**Serine/threonine kinase 3 (STK3), Chlorocebus sabaeus**

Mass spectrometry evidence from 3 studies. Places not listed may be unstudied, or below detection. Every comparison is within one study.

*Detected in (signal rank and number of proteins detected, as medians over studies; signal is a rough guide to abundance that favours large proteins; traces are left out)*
  Vero E6 cells: no. 1900 of 6100 (1 study)
  Vero E6 cells (Chlorocebus sabaeus with Severe acute respiratory syndrome coronavirus 2): no. 2400 of 5300 (2 studies, 1900 to 2900)
  COS-7 cells: no. 3400 of 7900 (1 study)